## I79_011272 – Cytochrome b-c1 complex subunit 1, mitochondrial, Cricetulus griseus

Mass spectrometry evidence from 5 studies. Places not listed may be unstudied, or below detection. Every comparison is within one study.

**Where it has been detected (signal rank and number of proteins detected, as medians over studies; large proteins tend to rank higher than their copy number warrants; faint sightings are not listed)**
CHO-K1GS cells | rank 200 of 4700 (1 study)
CHO-K1 cells | rank 420 of 3700 (4 studies, 140 to 920)

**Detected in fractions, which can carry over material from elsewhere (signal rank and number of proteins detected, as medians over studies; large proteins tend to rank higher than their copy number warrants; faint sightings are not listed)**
CHO cells, subcellular fractions pooled | rank 450 of 4600 (1 study)